**Schizosaccharomyces pombe mic19 – MICOS complex subunit mic19 [P87150]**

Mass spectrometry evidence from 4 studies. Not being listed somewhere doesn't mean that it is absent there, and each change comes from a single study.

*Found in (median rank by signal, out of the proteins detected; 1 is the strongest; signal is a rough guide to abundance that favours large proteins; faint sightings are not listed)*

cultured cells: no. 1600 of 2400 (3 studies, 970 to 1600)

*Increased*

phosphate-free medium for 8 h vs before starvation — Schizosaccharomyces pombe whole-cell lysates — 1.4×
phosphate-free medium for 12 h vs before starvation — Schizosaccharomyces pombe whole-cell lysates — 1.6×
phosphate-free medium for 24 h vs before starvation — Schizosaccharomyces pombe whole-cell lysates — 2.1×